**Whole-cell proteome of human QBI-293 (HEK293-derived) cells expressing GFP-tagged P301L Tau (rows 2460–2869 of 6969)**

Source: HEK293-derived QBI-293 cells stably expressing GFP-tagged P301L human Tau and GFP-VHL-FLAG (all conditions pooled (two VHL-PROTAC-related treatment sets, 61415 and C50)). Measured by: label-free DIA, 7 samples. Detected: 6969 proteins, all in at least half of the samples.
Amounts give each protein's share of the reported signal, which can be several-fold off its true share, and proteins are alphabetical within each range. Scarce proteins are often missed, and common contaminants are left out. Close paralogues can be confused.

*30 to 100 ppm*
  ABCF3 – ATP-binding cassette sub-family F member 3
  ABLIM1 – Actin-binding LIM protein 1
  ABRAXAS2 – BRISC complex subunit Abraxas 2
  ACADVL – Very long-chain specific acyl-CoA dehydrogenase, mitochondrial
  ACBD3 – Golgi resident protein GCP60
  ACP2 – Lysosomal acid phosphatase
  ACTR10 – Actin-related protein 10
  ADAM9 – Disintegrin and metalloproteinase domain-containing protein 9
  ADK – Adenosine kinase
  ADNP – Activity-dependent neuroprotector homeobox protein
  ADO – 2-aminoethanethiol dioxygenase
  ADPGK – ADP-dependent glucokinase
  ADPRS – ADP-ribosylhydrolase ARH3
  AGFG1 – Arf-GAP domain and FG repeat-containing protein 1
  AGO2 – Protein argonaute-2
  AGPAT1 – 1-acyl-sn-glycerol-3-phosphate acyltransferase alpha
  AGTRAP – Type-1 angiotensin II receptor-associated protein
  AIFM2 – Ferroptosis suppressor protein 1
  AKT3 – RAC-gamma serine/threonine-protein kinase
  ALDOC – Fructose-bisphosphate aldolase C
  ANAPC1 – Anaphase-promoting complex subunit 1
  ANAPC7 – Anaphase-promoting complex subunit 7
  ANKHD1 – Ankyrin repeat and KH domain-containing protein 1
  APPL1 – DCC-interacting protein 13-alpha
  ARAP1 – Arf-GAP with Rho-GAP domain, ANK repeat and PH domain-containing protein 1
  ARFGAP3 – ADP-ribosylation factor GTPase-activating protein 3
  ARHGEF2 – Rho guanine nucleotide exchange factor 2
  ARID1A – AT-rich interactive domain-containing protein 1A
  ARL6IP6 – ADP-ribosylation factor-like protein 6-interacting protein 6
  ARMCX3 – Armadillo repeat-containing X-linked protein 3
  ARPC1B – Actin-related protein 2/3 complex subunit 1B
  ASCC1 – Activating signal cointegrator 1 complex subunit 1
  ASRGL1 – Isoaspartyl peptidase/L-asparaginase
  ATG16L1 – Autophagy-related protein 16-1
  ATG2A – Autophagy-related protein 2 homolog A
  ATP2C1 – Calcium-transporting ATPase type 2C member 1
  ATP5MK – ATP synthase F(0) complex subunit k, mitochondrial
  ATP6V1D – V-type proton ATPase subunit D
  ATPAF1 – ATP synthase mitochondrial F1 complex assembly factor 1
  BAIAP2 – BAR/IMD domain-containing adapter protein 2
  BAZ1A – Bromodomain adjacent to zinc finger domain protein 1A
  BCKDHA – 2-oxoisovalerate dehydrogenase subunit alpha, mitochondrial
  BLOC1S2 – Biogenesis of lysosome-related organelles complex 1 subunit 2
  BOLA1 – BolA-like protein 1
  BRAT1 – Integrator complex assembly factor BRAT1
  C11orf54 – Ester hydrolase C11orf54
  C1orf52 – UPF0690 protein C1orf52
  C3 – Complement C3
  C9orf78 – Splicing factor C9orf78
  CAND2 – Cullin-associated NEDD8-dissociated protein 2
  CARS2 – Probable cysteine--tRNA ligase, mitochondrial
  CBR3 – Carbonyl reductase [NADPH] 3
  CCDC97 – Coiled-coil domain-containing protein 97
  CCN1 – CCN family member 1
  CCS – Copper chaperone for superoxide dismutase
  CD99 – CD99 antigen
  CDK11B – Cyclin-dependent kinase 11B
  CDK9 – Cyclin-dependent kinase 9
  CEBPZ – CCAAT/enhancer-binding protein zeta
  CELF2 – CUGBP Elav-like family member 2
  CFAP298 – Cilia- and flagella-associated protein 298
  CHMP1B – Charged multivesicular body protein 1b
  CNOT2 – CCR4-NOT transcription complex subunit 2
  CNOT9 – CCR4-NOT transcription complex subunit 9
  COA6 – Cytochrome c oxidase assembly factor 6 homolog
  COMMD2 – COMM domain-containing protein 2
  COMMD8 – COMM domain-containing protein 8
  COX6A1 – Cytochrome c oxidase subunit 6A1, mitochondrial
  CRTC2 – CREB-regulated transcription coactivator 2
  CST3 – Cystatin-C
  CTCF – Transcriptional repressor CTCF
  CTR9 – RNA polymerase-associated protein CTR9 homolog
  CUL5 – Cullin-5
  CYB5R1 – NADH-cytochrome b5 reductase 1
  DAXX – Death domain-associated protein 6
  DCPS – m7GpppX diphosphatase
  DDRGK1 – DDRGK domain-containing protein 1
  DDX49 – Probable ATP-dependent RNA helicase DDX49
  DERA – Deoxyribose-phosphate aldolase
  DHPS – Deoxyhypusine synthase
  DHX40 – Probable ATP-dependent RNA helicase DHX40
  DHX57 – Putative ATP-dependent RNA helicase DHX57
  DNAJC11 – DnaJ homolog subfamily C member 11
  DNAJC19 – Mitochondrial import inner membrane translocase subunit TIM14
  DNAJC2 – DnaJ homolog subfamily C member 2
  DNAJC3 – DnaJ homolog subfamily C member 3
  DNPEP – Aspartyl aminopeptidase
  DOHH – Deoxyhypusine hydroxylase
  DPF2 – Zinc finger protein ubi-d4
  DUS3L – tRNA-dihydrouridine(47) synthase [NAD(P)(+)]-like
  DUSP12 – Dual specificity protein phosphatase 12
  EARS2 – Nondiscriminating glutamyl-tRNA synthetase EARS2, mitochondrial
  EED – Polycomb protein EED
  EGLN1 – Egl nine homolog 1
  EIF1AD – Probable RNA-binding protein EIF1AD
  EIPR1 – EARP and GARP complex-interacting protein 1
  ELOA – Elongin-A
  EML3 – Echinoderm microtubule-associated protein-like 3
  EML4 – Echinoderm microtubule-associated protein-like 4
  ENO3 – Beta-enolase
  EPB41 – Protein 4.1
  ERAL1 – GTPase Era, mitochondrial
  EXOC8 – Exocyst complex component 8
  EXOSC9 – Exosome complex component RRP45
  FAF1 – FAS-associated factor 1
  FAHD1 – Oxaloacetate tautomerase FAHD1, mitochondrial
  FAIM – Fas apoptotic inhibitory molecule 1
  FAM114A2 – Protein FAM114A2
  FAM168A – Protein FAM168A
  FBLIM1 – Filamin-binding LIM protein 1
  FBLN1 – Fibulin-1
  FBXL12 – F-box/LRR-repeat protein 12
  FBXO22 – F-box only protein 22
  FDX1 – Adrenodoxin, mitochondrial
  FLII – Protein flightless-1 homolog
  FMR1 – Fragile X messenger ribonucleoprotein 1
  FXR2 – RNA-binding protein FXR2
  G6PC3 – Glucose-6-phosphatase 3
  GCA – Grancalcin
  GCFC2 – Intron Large complex component GCFC2
  GGT1 – Glutathione hydrolase 1 proenzyme
  GID8 – Glucose-induced degradation protein 8 homolog
  GLDC – Glycine dehydrogenase (decarboxylating), mitochondrial
  GLG1 – Golgi apparatus protein 1
  GMPPA – Mannose-1-phosphate guanylyltransferase regulatory subunit alpha
  GMPR2 – GMP reductase 2
  GNA13 – Guanine nucleotide-binding protein subunit alpha-13
  GNPNAT1 – Glucosamine 6-phosphate N-acetyltransferase
  GOLGB1 – Golgin subfamily B member 1
  GOLPH3L – Golgi phosphoprotein 3-like
  GPAA1 – GPI-anchor transamidase component GPAA1
  GPD1L – Glycerol-3-phosphate dehydrogenase 1-like protein
  GPHN – Gephyrin
  GRIPAP1 – GRIP1-associated protein 1
  GRN – Progranulin
  GSTM2 – Glutathione S-transferase Mu 2
  GSTZ1 – Maleylacetoacetate isomerase
  GTF2B – Transcription initiation factor IIB
  GTF3C2 – General transcription factor 3C polypeptide 2
  GTF3C3 – General transcription factor 3C polypeptide 3
  H1-0 – Histone H1.0
  HAUS8 – HAUS augmin-like complex subunit 8
  HDHD2 – Haloacid dehalogenase-like hydrolase domain-containing protein 2
  HEATR3 – HEAT repeat-containing protein 3
  HEBP1 – Heme-binding protein 1
  HIBADH – 3-hydroxyisobutyrate dehydrogenase, mitochondrial
  HIBCH – 3-hydroxyisobutyryl-CoA hydrolase, mitochondrial
  HLA-A – HLA class I histocompatibility antigen, A alpha chain
  HMOX2 – Heme oxygenase 2
  HNRNPLL – Heterogeneous nuclear ribonucleoprotein L-like
  HPS6 – BLOC-2 complex member HPS6
  HRAS – GTPase HRas
  HSBP1 – Heat shock factor-binding protein 1
  HTRA2 – Serine protease HTRA2, mitochondrial
  IKBIP – Inhibitor of nuclear factor kappa-B kinase-interacting protein
  IMPDH1 – Inosine-5'-monophosphate dehydrogenase 1
  INTS13 – Integrator complex subunit 13
  IRAK1 – Interleukin-1 receptor-associated kinase 1
  ITPA – Inosine triphosphate pyrophosphatase
  ITPK1 – Inositol-tetrakisphosphate 1-kinase
  JAM3 – Junctional adhesion molecule C
  KCTD5 – BTB/POZ domain-containing protein KCTD5
  KGD4 – Alpha-ketoglutarate dehydrogenase component 4
  KIF1A – Kinesin-like protein KIF1A
  KIF20B – Kinesin-like protein KIF20B
  KIF4A – Chromosome-associated kinesin KIF4A
  LARP7 – La-related protein 7
  LDB1 – LIM domain-binding protein 1
  LEMD2 – LEM domain-containing protein 2
  LIMS1 – LIM and senescent cell antigen-like-containing domain protein 1
  LNPK – Endoplasmic reticulum junction formation protein lunapark
  LRRFIP2 – Leucine-rich repeat flightless-interacting protein 2
  LRWD1 – Leucine-rich repeat and WD repeat-containing protein 1
  LSM1 – U6 snRNA-associated Sm-like protein LSm1
  LYAR – Cell growth-regulating nucleolar protein
  LYN – Tyrosine-protein kinase Lyn
  MACF1 – Microtubule-actin cross-linking factor 1, isoforms 1/2/3/4/5
  MAD2L1 – Mitotic spindle assembly checkpoint protein MAD2A
  MAGED1 – Melanoma-associated antigen D1
  MAIP1 – m-AAA protease-interacting protein 1, mitochondrial
  MAOA – Amine oxidase [flavin-containing] A
  MAP7D1 – MAP7 domain-containing protein 1
  MAVS – Mitochondrial antiviral-signaling protein
  MBNL1 – Muscleblind-like protein 1
  MCAT – Malonyl-CoA-acyl carrier protein transacylase, mitochondrial
  MDP1 – Magnesium-dependent phosphatase 1
  MECR – Enoyl-[acyl-carrier-protein] reductase, mitochondrial
  MED1 – Mediator of RNA polymerase II transcription subunit 1
  MED8 – Mediator of RNA polymerase II transcription subunit 8
  MFAP1 – Microfibrillar-associated protein 1
  MFN2 – Mitofusin-2
  MICOS13 – MICOS complex subunit MIC13
  MIX23 – Protein MIX23
  MLF2 – Myeloid leukemia factor 2
  MLH1 – DNA mismatch repair protein Mlh1
  MLLT11 – Protein AF1q
  MMGT1 – ER membrane protein complex subunit 5
  MON2 – Protein MON2 homolog
  MORF4L1 – Mortality factor 4-like protein 1
  MORF4L2 – Mortality factor 4-like protein 2
  MPP7 – MAGUK p55 subfamily member 7
  MRPL2 – Large ribosomal subunit protein uL2m
  MRPL38 – Large ribosomal subunit protein mL38
  MRPL40 – Large ribosomal subunit protein mL40
  MRPL46 – Large ribosomal subunit protein mL46
  MRPL48 – Large ribosomal subunit protein mL48
  MRPL51 – Large ribosomal subunit protein mL51
  MRPS24 – Small ribosomal subunit protein uS3m
  MRRF – Ribosome-recycling factor, mitochondrial
  MT-ATP6 – ATP synthase F(0) complex subunit a
  MTA3 – Metastasis-associated protein MTA3
  MTIF2 – Translation initiation factor IF-2, mitochondrial
  MTMR1 – Phosphatidylinositol-3-phosphate phosphatase MTMR1
  MTMR2 – Phosphatidylinositol-3,5-bisphosphate 3-phosphatase MTMR2
  MTOR – Serine/threonine-protein kinase mTOR
  MYEF2 – Myelin expression factor 2
  MYL6B – Myosin light chain 6B
  MYL9 – Myosin regulatory light polypeptide 9
  NACC1 – Nucleus accumbens-associated protein 1
  NCAM1 – Neural cell adhesion molecule 1
  NCDN – Neurochondrin
  NDUFA6 – NADH dehydrogenase [ubiquinone] 1 alpha subcomplex subunit 6
  NDUFA7 – NADH dehydrogenase [ubiquinone] 1 alpha subcomplex subunit 7
  NDUFV1 – NADH dehydrogenase [ubiquinone] flavoprotein 1, mitochondrial
  NDUFV2 – NADH dehydrogenase [ubiquinone] flavoprotein 2, mitochondrial
  NECAP1 – Adaptin ear-binding coat-associated protein 1
  NELFB – Negative elongation factor B
  NFU1 – NFU1 iron-sulfur cluster scaffold homolog, mitochondrial
  NGDN – Neuroguidin
  NIP7 – 60S ribosome subunit biogenesis protein NIP7 homolog
  NOL10 – Nucleolar protein 10
  NOP16 – Nucleolar protein 16
  NQO2 – Ribosyldihydronicotinamide dehydrogenase [quinone]
  NT5C – 5'(3')-deoxyribonucleotidase, cytosolic type
  NT5DC1 – 5'-nucleotidase domain-containing protein 1
  NUDT3 – Diphosphoinositol polyphosphate phosphohydrolase 1
  NUP37 – Nucleoporin Nup37
  NVL – Nuclear valosin-containing protein-like
  OCIAD2 – OCIA domain-containing protein 2
  OGFOD1 – Prolyl 3-hydroxylase OGFOD1
  ORC4 – Origin recognition complex subunit 4
  OSBPL2 – Oxysterol-binding protein-related protein 2
  OTULIN – Ubiquitin thioesterase otulin
  OXA1L – Mitochondrial inner membrane protein OXA1L
  P3H1 – Prolyl 3-hydroxylase 1
  PAAF1 – Proteasomal ATPase-associated factor 1
  PACSIN3 – Protein kinase C and casein kinase substrate in neurons protein 3
  PALS2 – Protein PALS2
  PANX1 – Pannexin-1
  PAPSS2 – Bifunctional 3'-phosphoadenosine 5'-phosphosulfate synthase 2
  PARG – Poly(ADP-ribose) glycohydrolase
  PBRM1 – Protein polybromo-1
  PCK2 – Phosphoenolpyruvate carboxykinase [GTP], mitochondrial
  PCM1 – Pericentriolar material 1 protein
  PDHX – Pyruvate dehydrogenase protein X component, mitochondrial
  PDLIM7 – PDZ and LIM domain protein 7
  PDRG1 – p53 and DNA damage-regulated protein 1
  PDS5B – Sister chromatid cohesion protein PDS5 homolog B
  PELO – Protein pelota homolog
  PGRMC2 – Membrane-associated progesterone receptor component 2
  PHIP – PH-interacting protein
  PIAS4 – E3 SUMO-protein ligase PIAS4
  PICALM – Phosphatidylinositol-binding clathrin assembly protein
  PIGS – GPI-anchor transamidase component PIGS
  PIK3C2A – Phosphatidylinositol 4-phosphate 3-kinase C2 domain-containing subunit alpha
  PIP4K2A/PIP4K2B – Phosphatidylinositol 5-phosphate 4-kinase type-2 alpha
  PIP4K2C – Phosphatidylinositol 5-phosphate 4-kinase type-2 gamma
  PIR – Pirin
  PLBD2 – Putative phospholipase B-like 2
  PLCB3 – 1-phosphatidylinositol 4,5-bisphosphate phosphodiesterase beta-3
  PMM1 – Phosphomannomutase 1
  PODXL – Podocalyxin
  POFUT1 – GDP-fucose protein O-fucosyltransferase 1
  POLR1E – DNA-directed RNA polymerase I subunit RPA49
  POLR3F – DNA-directed RNA polymerase III subunit RPC6
  PPAN – Suppressor of SWI4 1 homolog
  PPM1A – Protein phosphatase 1A
  PPP1R18 – Phostensin
  PPP3CA – Protein phosphatase 3 catalytic subunit alpha
  PREPL – Prolyl endopeptidase-like
  PRKACA – cAMP-dependent protein kinase catalytic subunit alpha
  PRKCD – Protein kinase C delta type
  PROSER3 – Proline and serine-rich protein 3
  PSME3IP1 – PSME3-interacting protein
  PSMG1 – Proteasome assembly chaperone 1
  PSMG2 – Proteasome assembly chaperone 2
  PSMG3 – Proteasome assembly chaperone 3
  PTBP2 – Polypyrimidine tract-binding protein 2
  PTGES2 – Prostaglandin E synthase 2
  PURA – Transcriptional activator protein Pur-alpha
  PWP2 – Periodic tryptophan protein 2 homolog
  QDPR – Dihydropteridine reductase
  QNG1 – Queuosine 5'-phosphate N-glycosylase/hydrolase
  RAB22A – Ras-related protein Rab-22A
  RAB3GAP2 – Rab3 GTPase-activating protein non-catalytic subunit
  RABEP1 – Rab GTPase-binding effector protein 1
  RABL3 – Rab-like protein 3
  RANBP9 – Ran-binding protein 9
  RAP1A – Ras-related protein Rap-1A
  RAP1GDS1 – Rap1 GTPase-GDP dissociation stimulator 1
  RBM10 – RNA-binding protein 10
  RBM12 – RNA-binding protein 12
  RBM15 – RNA-binding protein 15
  RBM19 – Probable RNA-binding protein 19
  RBM26 – RNA-binding protein 26
  RBM28 – RNA-binding protein 28
  RCN2 – Reticulocalbin-2
  RCOR1 – REST corepressor 1
  RDH11 – Retinol dehydrogenase 11
  RETREG3 – Reticulophagy regulator 3
  RFC1 – Replication factor C subunit 1
  RHOT1 – Mitochondrial Rho GTPase 1
  RIF1 – Telomere-associated protein RIF1
  RIMOC1 – RAB7A-interacting MON1-CCZ1 complex subunit 1
  RNF7 – RING-box protein 2
  RPP40 – Ribonuclease P protein subunit p40
  RPS6KB1 – Ribosomal protein S6 kinase beta-1
  RRP7A – Ribosomal RNA-processing protein 7 homolog A
  RTF1 – RNA polymerase-associated protein RTF1 homolog
  S100A10 – Protein S100-A10
  SAMD4B – Protein Smaug homolog 2
  SCD – Stearoyl-CoA desaturase
  SCFD1 – Sec1 family domain-containing protein 1
  SCRIB – Protein scribble homolog
  SEC62 – Translocation protein SEC62
  SENP3 – Sentrin-specific protease 3
  SH3BP1 – SH3 domain-binding protein 1
  SKIC3 – Superkiller complex protein 3
  SKP2 – S-phase kinase-associated protein 2
  SLC12A2 – Solute carrier family 12 member 2
  SLC16A1 – Monocarboxylate transporter 1
  SLC7A1 – High affinity cationic amino acid transporter 1
  SMNDC1 – Survival of motor neuron-related-splicing factor 30
  SNAP23 – Synaptosomal-associated protein 23
  SNAP29 – Synaptosomal-associated protein 29
  SNX1 – Sorting nexin-1
  SNX17 – Sorting nexin-17
  SNX27 – Sorting nexin-27
  SPG21 – Maspardin
  SPIN1 – Spindlin-1
  SPR – Sepiapterin reductase
  SRC – Proto-oncogene tyrosine-protein kinase Src
  STK26 – Serine/threonine-protein kinase 26
  STK4 – Serine/threonine-protein kinase 4
  STRN3 – Striatin-3
  STX8 – Syntaxin-8
  SURF6 – Surfeit locus protein 6
  TAF7 – Transcription initiation factor TFIID subunit 7
  TASOR – Protein TASOR
  TATDN1 – Deoxyribonuclease TATDN1
  TBC1D1 – TBC1 domain family member 1
  TBC1D24 – TBC1 domain family member 24
  TFIP11 – Tuftelin-interacting protein 11
  THOC1 – THO complex subunit 1
  THOC5 – THO complex subunit 5
  THUMPD3 – tRNA (guanine(6)-N(2))-methyltransferase THUMP3
  TIMM9 – Mitochondrial import inner membrane translocase subunit Tim9
  TKFC – Triokinase/FMN cyclase
  TMED1 – Transmembrane emp24 domain-containing protein 1
  TMED4 – Transmembrane emp24 domain-containing protein 4
  TMED5 – Transmembrane emp24 domain-containing protein 5
  TMED7 – Transmembrane emp24 domain-containing protein 7
  TMEM160 – Transmembrane protein 160
  TMEM30A – Cell cycle control protein 50A
  TMEM9 – Proton-transporting V-type ATPase complex assembly regulator TMEM9
  TMTC3 – Protein O-mannosyl-transferase TMTC3
  TNKS1BP1 – 182 kDa tankyrase-1-binding protein
  TNPO3 – Transportin-3
  TOMM6 – Mitochondrial import receptor subunit TOM6 homolog
  TOR1A – Torsin-1A
  TP53BP1 – TP53-binding protein 1
  TRABD – TraB domain-containing protein
  TRAF2 – TNF receptor-associated factor 2
  TRIM65 – E3 ubiquitin-protein ligase TRIM65
  TRMT2A – tRNA (uracil-5-)-methyltransferase homolog A
  TRMT6 – tRNA (adenine(58)-N(1))-methyltransferase non-catalytic subunit TRM6
  TSEN34 – tRNA-splicing endonuclease subunit Sen34
  TSSC4 – U5 small nuclear ribonucleoprotein TSSC4
  TTK – Dual specificity protein kinase TTK
  TUBB3 – Tubulin beta-3 chain
  TWF2 – Twinfilin-2
  TXNDC9 – Thioredoxin domain-containing protein 9
  UBE4B – Ubiquitin conjugation factor E4 B
  UBL4A – Ubiquitin-like protein 4A
  UBQLN4 – Ubiquilin-4
  UBR7 – Putative E3 ubiquitin-protein ligase UBR7
  UNC119 – Protein unc-119 homolog A
  UTP14A – U3 small nucleolar RNA-associated protein 14 homolog A
  UTP3 – Something about silencing protein 10
  VAMP7 – Vesicle-associated membrane protein 7
  VPS26B – Vacuolar protein sorting-associated protein 26B
  VTI1A – Vesicle transport through interaction with t-SNAREs homolog 1A
  VWA8 – von Willebrand factor A domain-containing protein 8
  WAPL – Wings apart-like protein homolog
  WASL – Actin nucleation-promoting factor WASL
  WDHD1 – WD repeat and HMG-box DNA-binding protein 1
  WDR11 – WD repeat-containing protein 11
  WDR26 – WD repeat-containing protein 26
  WDR6 – tRNA (34-2'-O)-methyltransferase regulator WDR6
  WDR82 – WD repeat-containing protein 82
  WIZ – Protein Wiz
  WNK4/WNK1/WNK2 – Serine/threonine-protein kinase WNK4
  XRCC3 – DNA repair protein XRCC3
  XYLB – Xylulose kinase
  ZC3H13 – Zinc finger CCCH domain-containing protein 13
  ZC3H4 – Zinc finger CCCH domain-containing protein 4
  ZCCHC3 – Zinc finger CCHC domain-containing protein 3
  ZFAND1 – AN1-type zinc finger protein 1
  ZMYM4 – Zinc finger MYM-type protein 4
  ZNF541 – Zinc finger protein 541